Protein content of human MCF7 breast cancer cells grown with estradiol (1 to 327 of 7213)

MCF7 is a widely used estrogen receptor-positive breast cancer cell line that models the luminal type of the disease. These are the parental cells, grown in standard serum-containing medium with 10 nM 17-β-estradiol, and whole-cell lysates were analysed by label-free data-independent acquisition mass spectrometry.

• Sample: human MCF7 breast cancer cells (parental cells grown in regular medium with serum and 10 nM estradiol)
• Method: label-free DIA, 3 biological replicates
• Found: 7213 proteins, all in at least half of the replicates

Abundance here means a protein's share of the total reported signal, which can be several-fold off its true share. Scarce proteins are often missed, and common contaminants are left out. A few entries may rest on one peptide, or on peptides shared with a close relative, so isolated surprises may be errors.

Keratin, type II cytoskeletal 8 (KRT8) [P05787]: 27000 ppm; Elongation factor 1-alpha 1 (EEF1A1) [P68104]: 26000 ppm; Actin, cytoplasmic 1 (ACTB) [P60709]: 20000 ppm; Glyceraldehyde-3-phosphate dehydrogenase (GAPDH) [P04406]: 12000 ppm; Keratin, type I cytoskeletal 19 (KRT19) [P08727]: 12000 ppm; Nucleoside diphosphate kinase (NME1-NME2) [Q32Q12]: 11000 ppm; Heat shock cognate 71 kDa protein (HSPA8) [P11142]: 8900 ppm; Peptidyl-prolyl cis-trans isomerase A (PPIA) [P62937]: 8800 ppm; Heat shock protein HSP 90-alpha (HSP90AA1) [P07900]: 8200 ppm.
Heat shock protein beta-1 (HSPB1) [P04792]: 7800 ppm; Tubulin alpha-1A chain (TUBA1A) [Q71U36]: 7300 ppm; Profilin-1 (PFN1) [P07737]: 7300 ppm; Tubulin beta-4B chain (TUBB4B) [P68371]: 6900 ppm; Pyruvate kinase PKM (PKM) [P14618]: 6800 ppm; Peroxiredoxin-1 (PRDX1) [Q06830]: 6100 ppm; Heat shock protein HSP 90-beta (HSP90AB1) [P08238]: 6000 ppm; Keratin, type I cytoskeletal 18 (KRT18) [P05783]: 5800 ppm; Amino acid transporter heavy chain SLC3A2 (SLC3A2) [P08195]: 4800 ppm.
Cofilin-1 (CFL1) [P23528]: 4600 ppm; Tubulin beta chain (TUBB) [P07437]: 4400 ppm; Elongation factor 2 (EEF2) [P13639]: 4400 ppm; 14-3-3 protein zeta/delta (YWHAZ) [P63104]: 4400 ppm; Triosephosphate isomerase (TPI1) [P60174]: 4100 ppm; Peroxiredoxin-4 (PRDX4) [Q13162]: 4100 ppm; Tubulin beta-3 chain (TUBB3) [Q13509]: 4000 ppm; Heat shock 70 kDa protein 1A (HSPA1A/HSPA1B) [P0DMV8]: 4000 ppm; Histone H1.2 (H1-2) [P16403]: 4000 ppm.
Ubiquitin-ribosomal protein eS31 fusion protein (RPS27A) [P62979]: 3900 ppm; High mobility group protein B1 (HMGB1) [P09429]: 3900 ppm; Histone H4 (H4C1) [P62805]: 3600 ppm; 10 kDa heat shock protein, mitochondrial (HSPE1) [P61604]: 3400 ppm; Histone H2B type 1-J (H2BC11/H2BC17/H2BC3/…) [P06899]: 3300 ppm; Eukaryotic translation initiation factor 5A-1 (EIF5A) [P63241]: 3300 ppm; Elongation factor 1-gamma (EEF1G) [P26641]: 3300 ppm; Endoplasmin (HSP90B1) [P14625]: 3100 ppm; Histone H2A type 1 (H2AC11/H2AC7/H2AC12/…) [P0C0S8]: 3000 ppm.
Alpha-enolase (ENO1) [P06733]: 2900 ppm; Macrophage migration inhibitory factor (MIF) [P14174]: 2900 ppm; Small ribosomal subunit protein uS3 (RPS3) [P23396]: 2900 ppm; Fructose-bisphosphate aldolase A (ALDOA) [P04075]: 2800 ppm; Small ribosomal subunit protein uS13 (RPS18) [P62269]: 2700 ppm; Large ribosomal subunit protein uL15 (RPL27A) [P46776]: 2700 ppm; Phosphoglycerate kinase 1 (PGK1) [P00558]: 2700 ppm; Actin, cytoplasmic 2 (ACTG1) [P63261]: 2600 ppm; 60 kDa heat shock protein, mitochondrial (HSPD1) [P10809]: 2600 ppm.
GTP-binding nuclear protein Ran (RAN) [P62826]: 2600 ppm; Nucleolin (NCL) [P19338]: 2600 ppm; ADP/ATP translocase 2 (SLC25A5) [P05141]: 2600 ppm; Large ribosomal subunit protein eL6 (RPL6) [Q02878]: 2400 ppm; Peroxiredoxin-6 (PRDX6) [P30041]: 2300 ppm; Calnexin (CANX) [P27824]: 2300 ppm; Multiple inositol polyphosphate phosphatase 1 (MINPP1) [Q9UNW1]: 2300 ppm; Transcription factor 4 (TCF4) [P15884]: 2300 ppm; Eukaryotic initiation factor 4A-I (EIF4A1) [P60842]: 2300 ppm.
Heterogeneous nuclear ribonucleoproteins A2/B1 (HNRNPA2B1) [P22626]: 2300 ppm; Clathrin heavy chain 1 (CLTC) [Q00610]: 2200 ppm; L-lactate dehydrogenase A chain (LDHA) [P00338]: 2200 ppm; Malate dehydrogenase, mitochondrial (MDH2) [P40926]: 2200 ppm; Adenosylhomocysteinase (AHCY) [P23526]: 2100 ppm; Large ribosomal subunit protein uL4 (RPL4) [P36578]: 2000 ppm; Na(+)/H(+) exchange regulatory cofactor NHE-RF1 (NHERF1) [O14745]: 2000 ppm; Heterogeneous nuclear ribonucleoprotein A1 (HNRNPA1) [P09651]: 2000 ppm; Histone H1.5 (H1-5) [P16401]: 2000 ppm.
Small ribosomal subunit protein eS25 (RPS25) [P62851]: 2000 ppm; Small ribosomal subunit protein uS9 (RPS16) [P62249]: 1900 ppm; Stress-70 protein, mitochondrial (HSPA9) [P38646]: 1900 ppm; Hyaluronan synthase 1 (HAS1) [Q92839]: 1900 ppm; Serine/arginine-rich splicing factor 1 (SRSF1) [Q07955]: 1900 ppm; Ras-related protein Rab-17 (RAB17) [Q9H0T7]: 1900 ppm; Large ribosomal subunit protein eL18 (RPL18) [Q07020]: 1800 ppm; Heterogeneous nuclear ribonucleoprotein K (HNRNPK) [P61978]: 1800 ppm; Stress-induced-phosphoprotein 1 (STIP1) [P31948]: 1700 ppm.
Small ribosomal subunit protein RACK1 (RACK1) [P63244]: 1700 ppm; Serine/arginine-rich splicing factor 3 (SRSF3) [P84103]: 1700 ppm; Small ribosomal subunit protein eS21 (RPS21) [P63220]: 1700 ppm; Poly(rC)-binding protein 2 (PCBP2) [F8VZX2]: 1700 ppm; Protein disulfide-isomerase A6 (PDIA6) [Q15084]: 1600 ppm; Probable ATP-dependent RNA helicase DDX5 (DDX5) [P17844]: 1600 ppm; Protein lyl-1 (LYL1) [K7ER61]: 1600 ppm; Dystrophin (DMD) [P11532]: 1600 ppm; Nesprin-1 (SYNE1) [Q8NF91]: 1600 ppm.
Transketolase (TKT) [P29401]: 1600 ppm; Malate dehydrogenase, cytoplasmic (MDH1) [P40925]: 1600 ppm; Large ribosomal subunit protein eL13 (RPL13) [P26373]: 1600 ppm; ADP/ATP translocase 1 (SLC25A4) [P12235]: 1600 ppm; Small ribosomal subunit protein uS2 (RPSA) [P08865]: 1500 ppm; Spliceosome RNA helicase DDX39B (DDX39B) [Q13838]: 1500 ppm; Nucleoside diphosphate kinase A (NME1) [P15531]: 1500 ppm; Neuroblast differentiation-associated protein AHNAK (AHNAK) [Q09666]: 1500 ppm; Large ribosomal subunit protein eL27 (RPL27) [P61353]: 1500 ppm.
Heterogeneous nuclear ribonucleoproteins C1/C2 (HNRNPC) [P07910]: 1500 ppm; Small ribosomal subunit protein eS1 (RPS3A) [P61247]: 1500 ppm; Glucose-6-phosphate isomerase (GPI) [P06744]: 1500 ppm; Large ribosomal subunit protein eL8 (RPL7A) [P62424]: 1500 ppm; Large ribosomal subunit protein eL14 (RPL14) [P50914]: 1500 ppm; Large ribosomal subunit protein uL23 (RPL23A) [P62750]: 1500 ppm; Fructose-bisphosphate aldolase C (ALDOC) [P09972]: 1500 ppm; Phosphoglycerate mutase 1 (PGAM1) [P18669]: 1500 ppm; Small ribosomal subunit protein uS4 (RPS9) [P46781]: 1400 ppm.
ATP synthase F(1) complex subunit alpha, mitochondrial (ATP5F1A) [P25705]: 1400 ppm; Large ribosomal subunit protein uL24 (RPL26) [P61254]: 1400 ppm; Phosphatidylethanolamine-binding protein 1 (PEBP1) [P30086]: 1400 ppm; Small ribosomal subunit protein eS12 (RPS12) [P25398]: 1400 ppm; Leucine-rich repeat-containing protein 59 (LRRC59) [Q96AG4]: 1400 ppm; Polyadenylate-binding protein 1 (PABPC1) [P11940]: 1400 ppm; RPS10-NUDT3 readthrough (RPS10-NUDT3) [A0A1W2PQS6]: 1300 ppm; Protein disulfide-isomerase A3 (PDIA3) [H7BZJ3]: 1300 ppm; Heat shock 70 kDa protein 6 (HSPA6) [P17066]: 1300 ppm.
Peptidyl-prolyl cis-trans isomerase B (PPIB) [P23284]: 1300 ppm; Nucleophosmin (NPM1) [P06748]: 1300 ppm; Large ribosomal subunit protein uL30 (RPL7) [P18124]: 1300 ppm; Large ribosomal subunit protein eL36 (RPL36) [Q9Y3U8]: 1300 ppm; Large ribosomal subunit protein uL11 (RPL12) [P30050]: 1300 ppm; HCG2044781 (PEDS1-UBE2V1) [I3L0A0]: 1300 ppm; Small ribosomal subunit protein eS28 (RPS28) [P62857]: 1300 ppm; Serine/arginine-rich splicing factor 7 (SRSF7) [Q16629]: 1300 ppm; Citrate synthase, mitochondrial (CS) [O75390]: 1300 ppm.
Annexin A5 (ANXA5) [P08758]: 1300 ppm; Heterogeneous nuclear ribonucleoprotein M (HNRNPM) [P52272]: 1300 ppm; Adenine phosphoribosyltransferase (APRT) [P07741]: 1300 ppm; Argininosuccinate synthase (ASS1) [P00966]: 1200 ppm; 14-3-3 protein epsilon (YWHAE) [P62258]: 1200 ppm; Small ribosomal subunit protein uS11 (RPS14) [P62263]: 1200 ppm; Poly(rC)-binding protein 1 (PCBP1) [Q15365]: 1200 ppm; Small ribosomal subunit protein uS5 (RPS2) [P15880]: 1200 ppm; Tubulin beta-2A chain (TUBB2A) [Q13885]: 1200 ppm.
Large ribosomal subunit protein uL13 (RPL13A) [P40429]: 1200 ppm; Fatty acid synthase (FASN) [P49327]: 1200 ppm; Ubiquitin-conjugating enzyme E2 N (UBE2N) [P61088]: 1200 ppm; Small ribosomal subunit protein uS15 (RPS13) [P62277]: 1200 ppm; Exportin-2 (CSE1L) [P55060]: 1200 ppm; Ran-specific GTPase-activating protein (RANBP1) [P43487]: 1200 ppm; T-complex protein 1 subunit gamma (CCT3) [P49368]: 1200 ppm; Activated RNA polymerase II transcriptional coactivator p15 (SUB1) [P53999]: 1200 ppm; Endoplasmic reticulum resident protein 29 (ERP29) [P30040]: 1200 ppm.
Prelamin-A/C (LMNA) [P02545]: 1200 ppm; Large neutral amino acids transporter small subunit 1 (SLC7A5) [Q01650]: 1200 ppm; High mobility group protein B2 (HMGB2) [P26583]: 1200 ppm; T-complex protein 1 subunit theta (CCT8) [P50990]: 1200 ppm; Proteasome activator complex subunit 1 (PSME1) [Q06323]: 1200 ppm; Large ribosomal subunit protein eL22 (RPL22) [P35268]: 1100 ppm; Y-box-binding protein 1 (YBX1) [P67809]: 1100 ppm; Tubulin-specific chaperone A (TBCA) [O75347]: 1100 ppm; Ras-related protein Rab-1B (RAB1B) [Q9H0U4]: 1100 ppm.
Prohibitin 1 (PHB1) [P35232]: 1100 ppm; Peptidyl-prolyl cis-trans isomerase FKBP4 (FKBP4) [Q02790]: 1100 ppm; Small ribosomal subunit protein eS8 (RPS8) [P62241]: 1100 ppm; Heterogeneous nuclear ribonucleoprotein Q (SYNCRIP) [O60506]: 1100 ppm; Radixin (RDX) [P35241]: 1100 ppm; Large ribosomal subunit protein eL15 (RPL15) [P61313]: 1100 ppm; Inorganic pyrophosphatase (PPA1) [Q15181]: 1100 ppm; T-complex protein 1 subunit zeta-2 (CCT6B) [Q92526]: 1100 ppm; 116 kDa U5 small nuclear ribonucleoprotein component (EFTUD2) [Q15029]: 1100 ppm.
TATA-binding protein-associated factor 2N (TAF15) [Q92804]: 1100 ppm; Small ribosomal subunit protein eS7 (RPS7) [P62081]: 1100 ppm; DNA-directed RNA polymerase III subunit RPC3 (POLR3C) [Q9BUI4]: 1100 ppm; Large ribosomal subunit protein uL14 (RPL23) [P62829]: 1100 ppm; X-ray repair cross-complementing protein 5 (XRCC5) [P13010]: 1000 ppm; Protein CDV3 homolog (CDV3) [Q9UKY7]: 1000 ppm; ESF1 homolog (ESF1) [Q9H501]: 1000 ppm; Annexin A6 (ANXA6) [P08133]: 1000 ppm; Tubulin alpha-4A chain (TUBA4A) [P68366]: 1000 ppm.
Transcription intermediary factor 1-beta (TRIM28) [Q13263]: 1000 ppm; Small ribosomal subunit protein eS4, X isoform (RPS4X) [P62701]: 1000 ppm; Large ribosomal subunit protein uL10 (RPLP0) [P05388]: 1000 ppm; Splicing factor, proline- and glutamine-rich (SFPQ) [P23246]: 1000 ppm; Large ribosomal subunit protein eL31 (RPL31) [P62899]: 990 ppm; Protein S100-A13 (S100A13) [Q99584]: 970 ppm; Polypyrimidine tract-binding protein 1 (PTBP1) [P26599]: 970 ppm; ATP-dependent RNA helicase DDX3X (DDX3X) [O00571]: 960 ppm; Chloride intracellular channel protein 1 (CLIC1) [O00299]: 960 ppm.
Tubulin beta-6 chain (TUBB6) [Q9BUF5]: 950 ppm; Endoplasmic reticulum chaperone BiP (HSPA5) [P11021]: 950 ppm; Cathepsin D (CTSD) [P07339]: 950 ppm; SERPINE1 mRNA-binding protein 1 (SERBP1) [Q8NC51]: 950 ppm; Transitional endoplasmic reticulum ATPase (VCP) [P55072]: 940 ppm; Large ribosomal subunit protein eL29 (RPL29) [P47914]: 930 ppm; Non-selective voltage-gated ion channel VDAC2 (VDAC2) [P45880]: 930 ppm; Bifunctional phosphoribosylaminoimidazole carboxylase/phosphoribosylaminoimidazole succinocarboxamide synthetase (PAICS) [P22234]: 920 ppm; Small ribosomal subunit protein uS12 (RPS23) [P62266]: 920 ppm.
Lamin-B1 (LMNB1) [P20700]: 920 ppm; Importin subunit beta-1 (KPNB1) [Q14974]: 920 ppm; Small ribosomal subunit protein uS7 (RPS5) [P46782]: 910 ppm; Peroxiredoxin-2 (PRDX2) [P32119]: 910 ppm; Transgelin-2 (TAGLN2) [P37802]: 910 ppm; 14-3-3 protein beta/alpha (YWHAB) [P31946]: 900 ppm; Glutathione S-transferase Mu 3 (GSTM3) [P21266]: 890 ppm; Importin subunit alpha-1 (KPNA2) [P52292]: 890 ppm; Leucine-rich PPR motif-containing protein, mitochondrial (LRPPRC) [P42704]: 880 ppm.
Rho GDP-dissociation inhibitor 1 (ARHGDIA) [P52565]: 870 ppm; T-complex protein 1 subunit beta (CCT2) [P78371]: 870 ppm; Proteasome subunit alpha type-7 (PSMA7) [O14818]: 860 ppm; RNA-binding protein EWS (EWSR1) [Q01844]: 860 ppm; Large ribosomal subunit protein eL30 (RPL30) [P62888]: 860 ppm; Proteasome subunit alpha type-4 (PSMA4) [P25789]: 860 ppm; Heat shock protein 105 kDa (HSPH1) [Q92598]: 850 ppm; THO complex subunit 4 (ALYREF) [Q86V81]: 850 ppm; Serine/arginine-rich splicing factor 2 (SRSF2) [Q01130]: 840 ppm.
RNA-binding protein FUS (FUS) [P35637]: 840 ppm; Exosome RNA helicase MTR4 (MTREX) [P42285]: 840 ppm; Lamina-associated polypeptide 2, isoforms beta/gamma (TMPO) [P42167]: 840 ppm; Small ribosomal subunit protein uS10 (RPS20) [P60866]: 830 ppm; Protein disulfide-isomerase A4 (PDIA4) [P13667]: 830 ppm; Eukaryotic translation initiation factor 4H (EIF4H) [Q15056]: 830 ppm; Large ribosomal subunit protein uL3 (RPL3) [P39023]: 830 ppm; Histone H3.1 (H3C1/H3-3A/H3-4/…) [P68431]: 820 ppm; Ubiquitin-like FUBI-ribosomal protein eS30 fusion protein (FAU) [P62861]: 820 ppm.
Parkinson disease protein 7 (PARK7) [Q99497]: 810 ppm; Serine--tRNA ligase, cytoplasmic (SARS1) [P49591]: 810 ppm; Immediate early response gene 5 protein (IER5) [Q5VY09]: 810 ppm; Large ribosomal subunit protein eL20 (RPL18A) [Q02543]: 810 ppm; T-complex protein 1 subunit delta (CCT4) [P50991]: 800 ppm; Ras-related protein R-Ras2 (RRAS2) [P62070]: 790 ppm; Far upstream element-binding protein 2 (KHSRP) [Q92945]: 790 ppm; T-complex protein 1 subunit zeta (CCT6A) [P40227]: 780 ppm; Non-POU domain-containing octamer-binding protein (NONO) [Q15233]: 780 ppm.
Calreticulin (CALR) [P27797]: 780 ppm; Fatty acid-binding protein 5 (FABP5) [Q01469]: 780 ppm; Histone H1.4 (H1-4) [P10412]: 770 ppm; Hsp90 co-chaperone Cdc37 (CDC37) [Q16543]: 770 ppm; Large ribosomal subunit protein uL1 (RPL10A) [P62906]: 770 ppm; Large ribosomal subunit protein eL28 (RPL28) [P46779]: 760 ppm; Cytochrome c oxidase subunit 2 (MT-CO2) [P00403]: 760 ppm; Hsc70-interacting protein (ST13) [P50502]: 760 ppm; Cellular retinoic acid-binding protein 2 (CRABP2) [P29373]: 750 ppm.
Ras-related protein Rab-7a (RAB7A) [P51149]: 750 ppm; CTD small phosphatase-like protein 2 (CTDSPL2) [Q05D32]: 750 ppm; Large ribosomal subunit protein eL19 (RPL19) [P84098]: 750 ppm; ATP synthase F(1) complex subunit beta, mitochondrial (ATP5F1B) [P06576]: 740 ppm; Large ribosomal subunit protein uL22 (RPL17) [P18621]: 740 ppm; START domain-containing protein 10 (STARD10) [Q9Y365]: 730 ppm; Damage-control phosphatase ARMT1 (ARMT1) [Q9H993]: 730 ppm; 14-3-3 protein theta (YWHAQ) [P27348]: 730 ppm; Myosin regulatory light chain 12B (MYL12B/MYL12A) [O14950]: 730 ppm.
Caprin-1 (CAPRIN1) [Q14444]: 720 ppm; EF-hand domain-containing protein D1 (EFHD1) [Q9BUP0]: 720 ppm; D-3-phosphoglycerate dehydrogenase (PHGDH) [O43175]: 710 ppm; Glutathione S-transferase omega-1 (GSTO1) [P78417]: 710 ppm; Small ribosomal subunit protein uS8 (RPS15A) [P62244]: 710 ppm; Large ribosomal subunit protein uL29 (RPL35) [P42766]: 710 ppm; Acidic leucine-rich nuclear phosphoprotein 32 family member B (ANP32B) [Q92688]: 710 ppm; Isochorismatase domain-containing protein 1 (ISOC1) [Q96CN7]: 710 ppm; T-complex protein 1 subunit epsilon (CCT5) [P48643]: 700 ppm.
Cytochrome c oxidase subunit 4 isoform 1, mitochondrial (COX4I1) [P13073]: 700 ppm; Large ribosomal subunit protein eL42 (RPL36A) [P83881]: 700 ppm; Jupiter microtubule associated homolog 2 (JPT2) [Q9H910]: 700 ppm; Serine/threonine-protein phosphatase 2A 65 kDa regulatory subunit A alpha isoform (PPP2R1A) [P30153]: 690 ppm; Small nuclear ribonucleoprotein Sm D3 (SNRPD3) [P62318]: 690 ppm; Vesicular integral-membrane protein VIP36 (LMAN2) [Q12907]: 690 ppm; Solute carrier family 25 member 3 (SLC25A3) [Q00325]: 680 ppm; Small nuclear ribonucleoprotein Sm D2 (SNRPD2) [P62316]: 680 ppm; Small ribosomal subunit protein eS19 (RPS19) [P39019]: 680 ppm.
Alpha-actinin-1 (ACTN1) [P12814]: 680 ppm; Small ribosomal subunit protein eS6 (RPS6) [P62753]: 680 ppm; Heterogeneous nuclear ribonucleoprotein D0 (HNRNPD) [Q14103]: 670 ppm; C-1-tetrahydrofolate synthase, cytoplasmic (MTHFD1) [P11586]: 670 ppm; Transaldolase (TALDO1) [P37837]: 670 ppm; Eukaryotic translation initiation factor 4B (EIF4B) [P23588]: 660 ppm; Stathmin (STMN1) [P16949]: 660 ppm; Peroxiredoxin-5, mitochondrial (PRDX5) [P30044]: 660 ppm; Tumor protein D54 (TPD52L2) [O43399]: 660 ppm.
Heat shock protein 75 kDa, mitochondrial (TRAP1) [Q12931]: 650 ppm; 14-3-3 protein gamma (YWHAG) [P61981]: 650 ppm; Elongation factor Tu, mitochondrial (TUFM) [P49411]: 650 ppm; Peptidyl-prolyl cis-trans isomerase FKBP1A (FKBP1A) [P62942]: 640 ppm; Eukaryotic translation initiation factor 2 subunit 1 (EIF2S1) [P05198]: 640 ppm; POTE ankyrin domain family member F (POTEF) [A5A3E0]: 640 ppm; Heat shock 70 kDa protein 4 (HSPA4) [P34932]: 640 ppm; Protein arginine N-methyltransferase 1 (PRMT1) [Q99873]: 640 ppm; T-complex protein 1 subunit alpha (TCP1) [P17987]: 630 ppm.
Cell division control protein 42 homolog (CDC42) [P60953]: 630 ppm; ATP-dependent 6-phosphofructokinase, platelet type (PFKP) [Q01813]: 630 ppm; Ras-related C3 botulinum toxin substrate 1 (RAC1) [P63000]: 620 ppm; S-formylglutathione hydrolase (ESD) [P10768]: 620 ppm; Src substrate cortactin (CTTN) [Q14247]: 620 ppm; Small ribosomal subunit protein eS17 (RPS17) [P08708]: 620 ppm; RuvB-like 2 (RUVBL2) [Q9Y230]: 620 ppm; ADP-ribosylation factor 1 (ARF1) [P84077]: 610 ppm; Rab GDP dissociation inhibitor beta (GDI2) [P50395]: 610 ppm.
Small ribosomal subunit protein uS17 (RPS11) [P62280]: 610 ppm; Serine/arginine-rich splicing factor 4 (SRSF4) [Q08170]: 610 ppm; Prostaglandin E synthase 3 (PTGES3) [Q15185]: 610 ppm; Eukaryotic translation initiation factor 3 subunit B (EIF3B) [P55884]: 600 ppm; Large ribosomal subunit protein uL6 (RPL9) [P32969]: 590 ppm; Thioredoxin-dependent peroxide reductase, mitochondrial (PRDX3) [P30048]: 590 ppm; Small ribosomal subunit protein eS24 (RPS24) [P62847]: 590 ppm; Trifunctional enzyme subunit beta, mitochondrial (HADHB) [P55084]: 590 ppm; Ubiquitin-like modifier-activating enzyme 1 (UBA1) [P22314]: 590 ppm.
Heterogeneous nuclear ribonucleoprotein A/B (HNRNPAB) [D6R9P3]: 590 ppm; Copine-3 (CPNE3) [O75131]: 590 ppm; Coronin-1B (CORO1B) [Q9BR76]: 590 ppm; LRP chaperone MESD (MESD) [Q14696]: 590 ppm; Annexin A2 (ANXA2) [P07355]: 580 ppm; Ubiquitin-conjugating enzyme E2 L3 (UBE2L3) [P68036]: 580 ppm; Inosine-5'-monophosphate dehydrogenase 2 (IMPDH2) [P12268]: 580 ppm; Activator of 90 kDa heat shock protein ATPase homolog 1 (AHSA1) [O95433]: 570 ppm; Large ribosomal subunit protein uL16 (RPL10) [P27635]: 570 ppm.
Fructose-1,6-bisphosphatase 1 (FBP1) [P09467]: 570 ppm; Large ribosomal subunit protein eL24 (RPL24) [P83731]: 570 ppm; RuvB-like 1 (RUVBL1) [Q9Y265]: 560 ppm; Large ribosomal subunit protein eL38 (RPL38) [P63173]: 560 ppm; Tumor protein D53 (TPD52L1) [Q16890]: 560 ppm; Aspartate--tRNA ligase, cytoplasmic (DARS1) [P14868]: 560 ppm; Non-selective voltage-gated ion channel VDAC1 (VDAC1) [P21796]: 560 ppm; Small ribosomal subunit protein uS19 (RPS15) [P62841]: 560 ppm; Staphylococcal nuclease domain-containing protein 1 (SND1) [Q7KZF4]: 560 ppm.
Transferrin receptor protein 1 (TFRC) [P02786]: 550 ppm; F-actin-capping protein subunit beta (CAPZB) [P47756]: 550 ppm; Eukaryotic initiation factor 4A-III (EIF4A3) [P38919]: 550 ppm; Bifunctional coenzyme A synthase (COASY) [Q13057]: 550 ppm; Na(+)/H(+) exchange regulatory cofactor NHE-RF3 (PDZK1) [Q5T2W1]: 550 ppm; Bifunctional purine biosynthesis protein ATIC (ATIC) [P31939]: 550 ppm; Lactoylglutathione lyase (GLO1) [Q04760]: 550 ppm; Heterogeneous nuclear ribonucleoprotein F (HNRNPF) [P52597]: 550 ppm; 6-phosphogluconate dehydrogenase, decarboxylating (PGD) [P52209]: 540 ppm.
Dolichyl-diphosphooligosaccharide--protein glycosyltransferase subunit 1 (RPN1) [P04843]: 540 ppm; Heterogeneous nuclear ribonucleoprotein H (HNRNPH1) [P31943]: 540 ppm; KH domain-containing, RNA-binding, signal transduction-associated protein 1 (KHDRBS1) [Q07666]: 540 ppm; Biogenesis of lysosome-related organelles complex 1 subunit 2 (BLOC1S2) [Q6QNY1]: 540 ppm; Cytochrome c oxidase subunit 6B1 (COX6B1) [P14854]: 540 ppm; Sorbitol dehydrogenase (SORD) [Q00796]: 540 ppm; Far upstream element-binding protein 1 (FUBP1) [Q96AE4]: 540 ppm; Flavin reductase (NADPH) (BLVRB) [P30043]: 540 ppm; DNA repair nuclease/redox regulator APEX1 (APEX1) [P27695]: 530 ppm.
Glucosidase 2 subunit beta (PRKCSH) [P14314]: 530 ppm; Biliverdin reductase A (BLVRA) [P53004]: 530 ppm; Serine/threonine-protein phosphatase 2A catalytic subunit alpha isoform (PPP2CA) [P67775]: 530 ppm.

The simple-epithelial keratins 8, 18 and 19 rank among the most abundant proteins, as expected for a luminal epithelial carcinoma line. The rest of the top of the list includes translation elongation factors, actin, tubulins, glycolytic enzymes, chaperones and histones.